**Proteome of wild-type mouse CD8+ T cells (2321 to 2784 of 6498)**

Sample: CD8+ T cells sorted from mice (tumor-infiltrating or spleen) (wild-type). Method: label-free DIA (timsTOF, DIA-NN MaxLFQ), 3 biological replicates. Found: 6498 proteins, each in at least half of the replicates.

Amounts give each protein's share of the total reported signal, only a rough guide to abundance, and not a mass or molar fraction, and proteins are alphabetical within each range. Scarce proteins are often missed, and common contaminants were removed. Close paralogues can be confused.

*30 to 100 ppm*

| Gene | Description |
| --- | --- |
| Aamp | Angio-associated migratory cell protein |
| Abca7 | ATP-binding cassette sub-family A member 7 |
| Abcd3 | ATP-binding cassette sub-family D member 3 |
| Abr | Active breakpoint cluster region-related protein |
| Abracl | Costars family protein ABRACL |
| Acbd5 | Acyl-CoA-binding domain-containing protein 5 |
| Adissp | Adipose-secreted signaling protein |
| Agap2 | Arf-GAP with GTPase, ANK repeat and PH domain-containing protein 2 |
| Agap3 | Arf-GAP with GTPase, ANK repeat and PH domain-containing protein 3 |
| Agpat3 | 1-acyl-sn-glycerol-3-phosphate acyltransferase gamma |
| Ahctf1 | Protein ELYS |
| Akap8l | A-kinase anchor protein 8-like |
| Akna | Microtubule organization protein AKNA |
| Akt2 | RAC-beta serine/threonine-protein kinase |
| Aldh2 | Aldehyde dehydrogenase, mitochondrial |
| Alg10b | Dol-P-Glc:Glc(2)Man(9)GlcNAc(2)-PP-Dol alpha-1,2-glucosyltransferase |
| Alkbh5 | RNA demethylase ALKBH5 |
| Ampd2 | AMP deaminase 2 |
| Ankfy1 | Rabankyrin-5 |
| Ankrd13a | Ankyrin repeat domain-containing protein 13A |
| Ap1g1 | AP-1 complex subunit gamma-1 |
| Ap3b1 | AP-3 complex subunit beta-1 |
| Ap3d1 | AP-3 complex subunit delta-1 |
| Ap3s1 | AP-3 complex subunit sigma-1 |
| Apip | Methylthioribulose-1-phosphate dehydratase |
| Arap1 | Arf-GAP with Rho-GAP domain, ANK repeat and PH domain-containing protein 1 |
| Arb2a | Cotranscriptional regulator ARB2A |
| Arglu1 | Arginine and glutamate-rich protein 1 |
| Arl3 | ADP-ribosylation factor-like protein 3 |
| Asf1a | Histone chaperone ASF1A |
| Aspscr1 | Tether containing UBX domain for GLUT4 |
| Atf7ip | Activating transcription factor 7-interacting protein 1 |
| Atg7 | Ubiquitin-like modifier-activating enzyme ATG7 |
| Atp11b | Phospholipid-transporting ATPase IF |
| Atp5if1 | ATPase inhibitor, mitochondrial |
| Atp6v1c1 | V-type proton ATPase subunit C 1 |
| Babam1 | BRISC and BRCA1-A complex member 1 |
| Babam2 | BRISC and BRCA1-A complex member 2 |
| Bag5 | BAG family molecular chaperone regulator 5 |
| Bcas2 | Pre-mRNA-splicing factor SPF27 |
| Bms1 | BMS1 homolog, ribosome assembly protein (Yeast) |
| Bola1 | BolA-like protein 1 |
| Btf3l4 | Transcription factor BTF3 homolog 4 |
| Bud13 | BUD13 homolog |
| Ca2 | Carbonic anhydrase 2 |
| Camk2d | Calcium/calmodulin-dependent protein kinase type II subunit delta |
| Carm1 | Histone-arginine methyltransferase CARM1 |
| Casp6 | Caspase-6 |
| Cc2d1b | Coiled-coil and C2 domain-containing protein 1B |
| Ccdc137 | Coiled-coil domain-containing protein 137 |
| Ccdc22 | Coiled-coil domain-containing protein 22 |
| Ccr7 | C-C chemokine receptor type 7 |
| Ccs | Copper chaperone for superoxide dismutase |
| Cdk13 | Cyclin-dependent kinase 13 |
| Cebpz | CCAAT/enhancer-binding protein zeta |
| Cep192 | Centrosomal protein 192 |
| Cep250 | Centrosome-associated protein CEP250 |
| Cers2 | Ceramide synthase 2 |
| Chd8 | Chromodomain-helicase-DNA-binding protein 8 |
| Chkb | Choline/ethanolamine kinase |
| Chmp1a | Charged multivesicular body protein 1a |
| Chmp2a | Charged multivesicular body protein 2a |
| Chmp5 | Charged multivesicular body protein 5 |
| Ciapin1 | Anamorsin |
| Clasp2 | CLIP-associating protein 2 |
| Clic4 | Chloride intracellular channel protein 4 |
| Cnot7 | CCR4-NOT transcription complex subunit 7 |
| Cnpy4 | Protein canopy homolog 4 |
| Cops7a | COP9 signalosome complex subunit 7a |
| Cops7b | COP9 signalosome complex subunit 7b |
| Coq9 | Ubiquinone biosynthesis protein COQ9, mitochondrial |
| Cpox | Oxygen-dependent coproporphyrinogen-III oxidase, mitochondrial |
| Cpsf4 | Cleavage and polyadenylation specificity factor subunit 4 |
| Cpt1a | Carnitine O-palmitoyltransferase 1, liver isoform |
| Crebbp | Histone lysine acetyltransferase CREBBP |
| Cryl1 | Lambda-crystallin homolog |
| Cryzl1 | Quinone oxidoreductase-like protein 1 |
| Csde1 | Cold shock domain-containing protein E1 |
| Csnk1d | Casein kinase I isoform delta |
| Cst3 | Cystatin-C |
| Ctdspl2 | CTD small phosphatase-like protein 2 |
| Ctr9 | RNA polymerase-associated protein CTR9 homolog |
| Cul1 | Cullin-1 |
| Cul4b | Cullin-4B |
| Cyld | Ubiquitin carboxyl-terminal hydrolase CYLD |
| Dcaf13 | DDB1- and CUL4-associated factor 13 |
| Dcaf8 | DDB1- and CUL4-associated factor 8 |
| Dcp1a | mRNA-decapping enzyme 1A |
| Dctn4 | Dynactin subunit 4 |
| Ddx10 | Probable ATP-dependent RNA helicase DDX10 |
| Ddx51 | ATP-dependent RNA helicase DDX51 |
| Ddx52 | Probable ATP-dependent RNA helicase DDX52 |
| Dennd4c | DENN domain-containing protein 4C |
| Dglucy | D-glutamate cyclase, mitochondrial |
| Dhx16 | Pre-mRNA-splicing factor ATP-dependent RNA helicase DHX16 |
| Dhx38 | Pre-mRNA-splicing factor ATP-dependent RNA helicase PRP16 |
| Dimt1 | Dimethyladenosine transferase |
| Dip2b | Disco-interacting protein 2 homolog B |
| Dis3l2 | DIS3-like exonuclease 2 |
| Dnm3 | Dynamin-3 |
| Dnttip1 | Deoxynucleotidyltransferase terminal-interacting protein 1 |
| Dpp9 | Dipeptidyl peptidase 9 |
| Dstn | Destrin |
| Dus3l | tRNA-dihydrouridine(47) synthase [NAD(P)(+)]-like |
| Dut | Deoxyuridine 5'-triphosphate nucleotidohydrolase |
| Ech1 | Delta(3,5)-Delta(2,4)-dienoyl-CoA isomerase, mitochondrial |
| Eci2 | Enoyl-CoA delta isomerase 2 |
| Ecpas | Proteasome adapter and scaffold protein ECM29 |
| Eif2b1 | Translation initiation factor eIF2B subunit alpha |
| Elmo2 | Engulfment and cell motility protein 2 |
| Elob | Elongin-B |
| Elp1 | Elongator complex protein 1 |
| Elp3 | Elongator complex protein 3 |
| Emc1 | ER membrane protein complex subunit 1 |
| Endog | Endonuclease G, mitochondrial |
| Engase | Cytosolic endo-beta-N-acetylglucosaminidase |
| Enoph1 | Enolase-phosphatase E1 |
| Ensa | Alpha-endosulfine |
| Epn1 | Epsin-1 |
| Eps15 | Epidermal growth factor receptor substrate 15 |
| Ero1a | ERO1-like protein alpha |
| Ets1 | Protein C-ets-1 |
| Exosc5 | Exosome complex component RRP46 |
| Fadd | FAS-associated death domain protein |
| Faf1 | FAS-associated factor 1 |
| Fam3c | Protein FAM3C |
| Fam78a | Protein FAM78A |
| Fcho1 | F-BAR domain only protein 1 |
| Fdps | Farnesyl pyrophosphate synthase |
| Fkbp15 | FK506-binding protein 15 |
| Fmr1 | Fragile X messenger ribonucleoprotein 1 |
| Fnbp4 | Formin-binding protein 4 |
| Fnta | Protein farnesyltransferase/geranylgeranyltransferase type-1 subunit alpha |
| Fntb | Protein farnesyltransferase subunit beta |
| Frmd8 | FERM domain-containing protein 8 |
| Fryl | FRY like transcription coactivator |
| Fth1 | Ferritin heavy chain |
| Ftsj3 | pre-rRNA 2'-O-ribose RNA methyltransferase FTSJ3 |
| Fxyd5 | FXYD domain-containing ion transport regulator 5 |
| Gapvd1 | GTPase-activating protein and VPS9 domain-containing protein 1 |
| Gbe1 | 1,4-alpha-glucan-branching enzyme |
| Gbp3 | Guanylate-binding protein 3 |
| Gclc | Glutamate--cysteine ligase catalytic subunit |
| Gdpgp1 | GDP-D-glucose phosphorylase 1 |
| Gfpt1 | Glutamine--fructose-6-phosphate aminotransferase [isomerizing] 1 |
| Gga1 | ADP-ribosylation factor-binding protein GGA1 |
| Git1 | ARF GTPase-activating protein GIT1 |
| Gne | Bifunctional UDP-N-acetylglucosamine 2-epimerase/N-acetylmannosamine kinase |
| Gnl1 | Guanine nucleotide-binding protein-like 1 |
| Gnl2 | Nucleolar GTP-binding protein 2 |
| Gnpnat1 | Glucosamine 6-phosphate N-acetyltransferase |
| Gns | N-acetylglucosamine-6-sulfatase |
| Gps2 | G protein pathway suppressor 2 |
| Grwd1 | Glutamate-rich WD repeat-containing protein 1 |
| Gsk3b | Glycogen synthase kinase-3 beta |
| Guk1 | Guanylate kinase |
| H1f10 | H1.10 linker histone |
| H2-M3 | Histocompatibility 2, M region locus 3 |
| Haao | 3-hydroxyanthranilate 3,4-dioxygenase |
| Hars2 | Histidine--tRNA ligase, mitochondrial |
| Hat1 | Histone acetyltransferase type B catalytic subunit |
| Hdac3 | Histone deacetylase 3 |
| Heatr5b | HEAT repeat-containing protein 5B |
| Helz2 | 3'-5' exoribonuclease HELZ2 |
| Hibch | 3-hydroxyisobutyryl-CoA hydrolase, mitochondrial |
| Hikeshi | Protein Hikeshi |
| Hsd17b8 | (3R)-3-hydroxyacyl-CoA dehydrogenase |
| Hspa1b/Hspa1a | Heat shock 70 kDa protein 1B |
| Htra2 | Serine protease HTRA2, mitochondrial |
| Iah1 | Isoamyl acetate-hydrolyzing esterase 1 homolog |
| Ifi206 | Interferon activated gene 206 |
| Il4i1 | L-amino-acid oxidase |
| Ilvbl | 2-hydroxyacyl-CoA lyase 2 |
| Impdh1 | Inosine-5'-monophosphate dehydrogenase 1 |
| Inpp4b | Type II inositol 3,4-bisphosphate 4-phosphatase |
| Ints6 | Integrator complex subunit 6 |
| Ints9 | Integrator complex subunit 9 |
| Ipo11 | Importin-11 |
| Ipo4 | Importin-4 |
| Irf3 | Interferon regulatory factor 3 |
| Isg20 | Interferon-stimulated gene 20 kDa protein |
| Itpr2 | Inositol 1,4,5-trisphosphate-gated calcium channel ITPR2 |
| Itprip | Inositol 1,4,5-trisphosphate receptor-interacting protein |
| Jup | Junction plakoglobin |
| Kctd12 | BTB/POZ domain-containing protein KCTD12 |
| Kdelr1 | ER lumen protein-retaining receptor 1 |
| Kdm2a | Lysine-specific demethylase 2A |
| Kdm3b | Lysine-specific demethylase 3B |
| Kdsr | 3-ketodihydrosphingosine reductase |
| Kif5b | Kinesin-1 heavy chain |
| Klc1 | Kinesin light chain 1 |
| Kpna6 | Importin subunit alpha-7 |
| Kyat1 | Kynurenine--oxoglutarate transaminase 1 |
| Lactb2 | Endoribonuclease LACTB2 |
| Lcn2 | Neutrophil gelatinase-associated lipocalin |
| Leo1 | RNA polymerase-associated protein LEO1 |
| Lgals3bp | Galectin-3-binding protein |
| Lrch3 | DISP complex protein LRCH3 |
| Lrrc8c | Volume-regulated anion channel subunit LRRC8C |
| Ly75 | Lymphocyte antigen 75 |
| Mad1l1 | Mitotic spindle assembly checkpoint protein MAD1 |
| Magt1 | Dolichyl-diphosphooligosaccharide--protein glycosyltransferase subunit MAGT1 |
| Man1a1 | Mannosyl-oligosaccharide 1,2-alpha-mannosidase IA |
| Manf | Mesencephalic astrocyte-derived neurotrophic factor |
| Mapk3 | Mitogen-activated protein kinase 3 |
| Max | Protein max |
| Mbd3 | Methyl-CpG-binding domain protein 3 |
| Mboat7 | Membrane-bound acylglycerophosphatidylinositol O-acyltransferase MBOAT7 |
| Mccc1 | Methylcrotonoyl-CoA carboxylase subunit alpha, mitochondrial |
| Mcrip1 | Mapk-regulated corepressor-interacting protein 1 |
| Men1 | Menin |
| Mepce | 7SK snRNA methylphosphate capping enzyme |
| Mesd | LRP chaperone MESD |
| Mideas | Mitotic deacetylase associated SANT domain protein |
| Mios | GATOR2 complex protein MIOS |
| Mmp9 | Matrix metalloproteinase-9 |
| Mmut | Methylmalonyl-CoA mutase, mitochondrial |
| Mon2 | Protein MON2 homolog |
| Morf4l1 | Mortality factor 4-like protein 1 |
| Mov10 | Putative helicase MOV-10 |
| Mre11 | Double-strand break repair protein MRE11 |
| Mrgbp | MRG/MORF4L-binding protein |
| Mrpl11 | Large ribosomal subunit protein uL11m |
| Mrpl13 | Large ribosomal subunit protein uL13m |
| Mrpl14 | Large ribosomal subunit protein uL14m |
| Mrpl19 | Large ribosomal subunit protein bL19m |
| Mrpl21 | Large ribosomal subunit protein bL21m |
| Mrpl27 | Large ribosomal subunit protein bL27m |
| Mrpl38 | Large ribosomal subunit protein mL38 |
| Mrpl41 | Large ribosomal subunit protein mL41 |
| Mrpl47 | Large ribosomal subunit protein uL29m |
| Mrps25 | Small ribosomal subunit protein mS25 |
| Mrps27 | Small ribosomal subunit protein mS27 |
| Mrps34 | Small ribosomal subunit protein mS34 |
| Msi2 | RNA-binding protein Musashi homolog 2 |
| Mtpn | Myotrophin |
| Myd88 | Myeloid differentiation primary response protein MyD88 |
| Mydgf | Myeloid-derived growth factor |
| Myef2 | Myelin expression factor 2 |
| Myo9b | Unconventional myosin-IXb |
| Mzt2 | Mitotic-spindle organizing protein 2 |
| Napg | Gamma-soluble NSF attachment protein |
| Nars2 | Asparaginyl-tRNA synthetase |
| Ndrg3 | Protein NDRG3 |
| Ndufaf2 | NADH dehydrogenase [ubiquinone] 1 alpha subcomplex assembly factor 2 |
| Ndufaf3 | NADH dehydrogenase [ubiquinone] 1 alpha subcomplex assembly factor 3 |
| Ndufaf4 | NADH dehydrogenase [ubiquinone] 1 alpha subcomplex assembly factor 4 |
| Ndufs6 | NADH dehydrogenase [ubiquinone] iron-sulfur protein 6, mitochondrial |
| Necap2 | Adaptin ear-binding coat-associated protein 2 |
| Nelfa | Negative elongation factor A |
| Nfatc1 | Nuclear factor of activated T-cells, cytoplasmic 1 |
| Nfu1 | NFU1 iron-sulfur cluster scaffold homolog, mitochondrial |
| Nin | Ninein |
| Nip7 | 60S ribosome subunit biogenesis protein NIP7 homolog |
| Nipbl | Nipped-B-like protein |
| Nisch | Nischarin |
| Nle1 | Notchless protein homolog 1 |
| Noc4l | Nucleolar complex protein 4 homolog |
| Nol9 | Polynucleotide 5'-hydroxyl-kinase NOL9 |
| Nosip | Nitric oxide synthase-interacting protein |
| Npc1 | NPC intracellular cholesterol transporter 1 |
| Npc2 | NPC intracellular cholesterol transporter 2 |
| Nr2c2 | Nuclear receptor subfamily 2 group C member 2 |
| Nr3c1 | Glucocorticoid receptor |
| Nrdc | Nardilysin |
| Nrm | Nurim |
| Nsdhl | Sterol-4-alpha-carboxylate 3-dehydrogenase, decarboxylating |
| Nt5dc1 | 5'-nucleotidase domain-containing protein 1 |
| Ntan1 | Protein N-terminal asparagine amidohydrolase |
| Ntpcr | Cancer-related nucleoside-triphosphatase homolog |
| Nudcd1 | NudC domain-containing protein 1 |
| Nudcd2 | NudC domain-containing protein 2 |
| Nudt16 | U8 snoRNA-decapping enzyme |
| Opa1 | Dynamin-like GTPase OPA1, mitochondrial |
| Orc2 | Origin recognition complex subunit 2 |
| Osbp | Oxysterol-binding protein 1 |
| Osbpl8 | Oxysterol-binding protein-related protein 8 |
| Ovca2 | Esterase OVCA2 |
| Pacsin1 | Protein kinase C and casein kinase substrate in neurons protein 1 |
| Pam16 | Mitochondrial import inner membrane translocase subunit TIM16 |
| Pan2 | PAN2-PAN3 deadenylation complex catalytic subunit Pan2 |
| Paxbp1 | PAX3- and PAX7-binding protein 1 |
| Paxip1 | PAX-interacting protein 1 |
| Pbrm1 | Protein polybromo-1 |
| Pck2 | Phosphoenolpyruvate carboxykinase [GTP], mitochondrial |
| Pcyt2 | Ethanolamine-phosphate cytidylyltransferase |
| Pde12 | 2',5'-phosphodiesterase 12 |
| Pgghg | Protein-glucosylgalactosylhydroxylysine glucosidase |
| Phf1 | PHD finger protein 1 |
| Phf2 | Lysine-specific demethylase PHF2 |
| Phospho2 | Pyridoxal phosphate phosphatase PHOSPHO2 |
| Pigs | GPI-anchor transamidase component PIGS |
| Pigt | GPI-anchor transamidase component PIGT |
| Pigu | GPI-anchor transamidase component PIGU |
| Pih1d1 | PIH1 domain-containing protein 1 |
| Pik3c3 | Phosphatidylinositol 3-kinase catalytic subunit type 3 |
| Pithd1 | PITH domain-containing protein 1 |
| Pitpnc1 | Cytoplasmic phosphatidylinositol transfer protein 1 |
| Pla2g15 | Lysosomal phospholipase A and acyltransferase |
| Plcl2 | Inactive phospholipase C-like protein 2 |
| Pmpca | Mitochondrial-processing peptidase subunit alpha |
| Pmpcb | Mitochondrial-processing peptidase subunit beta |
| Pnpt1 | Polyribonucleotide nucleotidyltransferase 1, mitochondrial |
| Pold1 | DNA polymerase delta catalytic subunit |
| Pold2 | DNA polymerase delta subunit 2 |
| Polr1g | DNA-directed RNA polymerase I subunit RPA34 |
| Polr3b | DNA-directed RNA polymerase III subunit RPC2 |
| Pou2f1 | POU domain, class 2, transcription factor 1 |
| Ppat | Amidophosphoribosyltransferase |
| Ppif | Peptidyl-prolyl cis-trans isomerase F, mitochondrial |
| Ppil3 | Peptidyl-prolyl cis-trans isomerase-like 3 |
| Ppp3r1 | Calcineurin subunit B type 1 |
| Ppp4r3a | Serine/threonine-protein phosphatase 4 regulatory subunit 3A |
| Ppp6r3 | Serine/threonine-protein phosphatase 6 regulatory subunit 3 |
| Prim2 | DNA primase large subunit |
| Prkab1 | 5'-AMP-activated protein kinase subunit beta-1 |
| Prkrip1 | PRKR-interacting protein 1 |
| Prpf38a | Pre-mRNA-splicing factor 38A |
| Prpf38b | Pre-mRNA-splicing factor 38B |
| Prrc1 | Protein PRRC1 |
| Prrc2a | Protein PRRC2A |
| Psat1 | Phosphoserine aminotransferase |
| Psd4 | PH and SEC7 domain-containing protein 4 |
| Psme3ip1 | PSME3-interacting protein |
| Psmf1 | Proteasome inhibitor PI31 subunit |
| Psmg2 | Proteasome assembly chaperone 2 |
| Ptp4a2 | Protein tyrosine phosphatase type IVA 2 |
| Ptpn18 | Tyrosine-protein phosphatase non-receptor type 18 |
| Ptpn7 | Tyrosine-protein phosphatase non-receptor type 7 |
| Pts | 6-pyruvoyl tetrahydrobiopterin synthase |
| Pwp1 | Periodic tryptophan protein 1 homolog |
| Qki | KH domain-containing RNA-binding protein QKI |
| Rab6b | Ras-related protein Rab-6B |
| Rabep1 | Rab GTPase-binding effector protein 1 |
| Rbm19 | Probable RNA-binding protein 19 |
| Rbm26 | RNA-binding protein 26 |
| Rbm42 | RNA-binding protein 42 |
| Rcor1 | REST corepressor 1 |
| Recql | ATP-dependent DNA helicase Q1 |
| Reps1 | RalBP1-associated Eps domain-containing protein 1 |
| Rexo2 | Oligoribonuclease, mitochondrial |
| Rfx1 | MHC class II regulatory factor RFX1 |
| Rgs14 | Regulator of G-protein signaling 14 |
| Ripk1 | Receptor-interacting serine/threonine-protein kinase 1 |
| Rnaseh2b | Ribonuclease H2 subunit B |
| Rnf113a2 | Ring finger protein 113A2 |
| Rpp38 | Ribonuclease P protein subunit p38 |
| Rprd2 | Regulation of nuclear pre-mRNA domain-containing protein 2 |
| Rps12 | Small ribosomal subunit protein eS12 |
| Rrbp1 | Ribosome-binding protein 1 |
| Rrp1 | Ribosomal RNA processing protein 1 homolog A |
| Rrp1b | Ribosomal RNA processing protein 1 homolog B |
| Sap130 | Histone deacetylase complex subunit SAP130 |
| Sap30bp | SAP30-binding protein |
| Sbf1 | Myotubularin-related protein 5 |
| Sbno1 | Protein strawberry notch homolog 1 |
| Scaf4 | SR-related and CTD-associated factor 4 |
| Scamp2 | Secretory carrier-associated membrane protein 2 |
| Scyl2 | SCY1-like protein 2 |
| Serpina3k | Serine protease inhibitor A3K |
| Serpinb6b | NK13 |
| Sgpp1 | Sphingosine-1-phosphate phosphatase 1 |
| Sh3bgrl | Adapter Sh3bgrl |
| Slc12a7 | Solute carrier family 12 member 7 |
| Slc25a1 | Tricarboxylate transport protein, mitochondrial |
| Slc4a1ap | Solute carrier family 4 (anion exchanger), member 1, adaptor protein |
| Slc7a5 | Large neutral amino acids transporter small subunit 1 |
| Slirp | SRA stem-loop-interacting RNA-binding protein, mitochondrial |
| Slx9 | Ribosome biogenesis protein SLX9 homolog |
| Smap1 | Stromal membrane-associated protein 1 |
| Smap2 | Stromal membrane-associated protein 2 |
| Smg9 | Nonsense-mediated mRNA decay factor SMG9 |
| Smpd4 | Sphingomyelin phosphodiesterase 4 |
| Sms | Spermine synthase |
| Snrnp27 | U4/U6.U5 small nuclear ribonucleoprotein 27 kDa protein |
| Snx17 | Sorting nexin-17 |
| Snx27 | Sorting nexin-27 |
| Snx3 | Sorting nexin-3 |
| Sp2 | Transcription factor Sp2 |
| Sp4 | Transcription factor Sp4 |
| Spg21 | Maspardin |
| Sqstm1 | Sequestosome-1 |
| Sra1 | Steroid receptor RNA activator 1 |
| Stag1 | Cohesin subunit SA-1 |
| Stat5a | Signal transducer and activator of transcription 5A |
| Stn1 | CST complex subunit STN1 |
| Stx12 | Syntaxin-12 |
| Stx7 | Syntaxin-7 |
| Suds3 | Sin3 histone deacetylase corepressor complex component SDS3 |
| Supv3l1 | ATP-dependent RNA helicase SUPV3L1, mitochondrial |
| Szrd1 | SUZ RNA-binding domain-containing |
| Taf15 | TAF15 RNA polymerase II, TATA box binding protein (TBP)-associated factor |
| Taf6 | Transcription initiation factor TFIID subunit 6 |
| Taok3 | Serine/threonine-protein kinase TAO3 |
| Tbc1d17 | TBC1 domain family member 17 |
| Terf2ip | Telomeric repeat-binding factor 2-interacting protein 1 |
| Tex10 | Testis-expressed protein 10 |
| Tfg | TFG protein |
| Tfip11 | Tuftelin-interacting protein 11 |
| Thoc2 | THO complex subunit 2 |
| Thoc5 | THO complex subunit 5 homolog |
| Timm29 | Mitochondrial import inner membrane translocase subunit Tim29 |
| Tm9sf3 | Transmembrane 9 superfamily member 3 |
| Tnpo3 | Transportin-3 |
| Trabd | TraB domain-containing protein |
| Trim21 | E3 ubiquitin-protein ligase TRIM21 |
| Trim33 | E3 ubiquitin-protein ligase TRIM33 |
| Trmt10c | tRNA methyltransferase 10 homolog C |
| Trmt1l | tRNA (guanine(27)-N(2))-dimethyltransferase |
| Tsc22d4 | TSC22 domain family protein 4 |
| Ttc7a | Tetratricopeptide repeat protein 7A |
| Tubb3 | Tubulin beta-3 chain |
| Tut4 | Terminal uridylyltransferase 4 |
| Txndc12 | Thioredoxin domain-containing protein 12 |
| Txndc5 | Thioredoxin domain-containing protein 5 |
| Txndc9 | Thioredoxin domain-containing protein 9 |
| Uap1l1 | UDP-N-acetylhexosamine pyrophosphorylase-like protein 1 |
| Ubac2 | Ubiquitin-associated domain-containing protein 2 |
| Ube2a | Ubiquitin-conjugating enzyme E2 A |
| Ube2d1 | Ubiquitin-conjugating enzyme E2 D1 |
| Ube2e3 | Ubiquitin-conjugating enzyme E2 E3 |
| Ube2r2 | Ubiquitin-conjugating enzyme E2 R2 |
| Ube3c | Ubiquitin-protein ligase E3C |
| Ubfd1 | Ubiquitin domain-containing protein UBFD1 |
| Ubr3 | E3 ubiquitin-protein ligase UBR3 |
| Ubr4 | E3 ubiquitin-protein ligase UBR4 |
| Ubxn4 | UBX domain-containing protein 4 |
| Ufl1 | E3 UFM1-protein ligase 1 |
| Uqcc2 | Ubiquinol-cytochrome c reductase complex assembly factor 2 |
| Urod | Uroporphyrinogen decarboxylase |
| Usp24 | Ubiquitin carboxyl-terminal hydrolase 24 |
| Usp3 | Ubiquitin carboxyl-terminal hydrolase 3 |
| Usp36 | Ubiquitin carboxyl-terminal hydrolase 36 |
| Usp47 | Ubiquitin carboxyl-terminal hydrolase 47 |
| Utp11 | Probable U3 small nucleolar RNA-associated protein 11 |
| Utp23 | rRNA-processing protein UTP23 homolog |
| Utrn | Utrophin |
| Vac14 | Protein VAC14 homolog |
| Vcpip1 | Deubiquitinating protein VCPIP1 |
| Vps41 | Vacuolar protein sorting-associated protein 41 homolog |
| Vti1b | Vesicle transport through interaction with t-SNAREs homolog 1B |
| Vwa8 | von Willebrand factor A domain-containing protein 8 |
| Washc1 | WASH complex subunit 1 |
| Wdr37 | WD repeat-containing protein 37 |
| Wdr4 | tRNA (guanine-N(7)-)-methyltransferase non-catalytic subunit WDR4 |
| Wdr43 | WD repeat-containing protein 43 |
| Wdr44 | WD repeat-containing protein 44 |
| Wdr6 | tRNA (34-2'-O)-methyltransferase regulator WDR6 |
| Wdr74 | WD repeat-containing protein 74 |
| Wdr76 | WD repeat-containing protein 76 |
| Wdr77 | Methylosome protein WDR77 |
| Wdr89 | WD repeat-containing protein 89 |
| Wnk1 | Serine/threonine-protein kinase WNK1 |
| Xrcc4 | DNA repair protein XRCC4 |
| Yme1l1 | ATP-dependent zinc metalloprotease YME1L1 |
| Ythdf1 | YTH domain-containing family protein 1 |
| Ythdf2 | YTH domain-containing family protein 2 |
| Zc3h4 | Zinc finger CCCH domain-containing protein 4 |
| Zc3hc1 | Zinc finger C3HC-type protein 1 |
| Zfr | Zinc finger RNA-binding protein |
| Zmat2 | Zinc finger matrin-type protein 2 |
| Znf592 | Zinc finger protein 592 |
| Znf622 | Cytoplasmic 60S subunit biogenesis factor ZNF622 |
| Zzef1 | Zinc finger ZZ-type and EF-hand domain-containing protein 1 |